== Xenopus tropicalis pld3 5'-3' exonuclease PLD3 ==

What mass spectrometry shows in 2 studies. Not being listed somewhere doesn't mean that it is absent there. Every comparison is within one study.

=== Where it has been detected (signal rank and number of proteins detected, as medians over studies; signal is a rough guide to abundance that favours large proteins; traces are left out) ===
* toe tip with claw; #890 of 2100 (1 study)
* embryo; #990 of 1900 (1 study)

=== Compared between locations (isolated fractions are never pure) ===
* clawed inner toe tips vs back skin, in Xenopus tropicalis: 4.1× higher (n=3)